Gallus gallus Kinesin family member 11 (KIF11)

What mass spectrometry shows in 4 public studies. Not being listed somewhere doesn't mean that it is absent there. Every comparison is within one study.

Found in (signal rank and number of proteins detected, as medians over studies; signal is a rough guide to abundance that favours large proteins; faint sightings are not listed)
- DT40 cells: no. 300 of 5100 (2 studies, 160 to 440)
- bursa of Fabricius (Gallus gallus with Reticuloendotheliosis virus): no. 350 of 5600 (1 study)
- midbrain: no. 1900 of 5800 (1 study)

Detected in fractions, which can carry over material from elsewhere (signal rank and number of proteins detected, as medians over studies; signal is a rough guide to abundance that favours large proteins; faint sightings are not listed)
- DT40 cells, chromatin: no. 1100 of 5700 (1 study)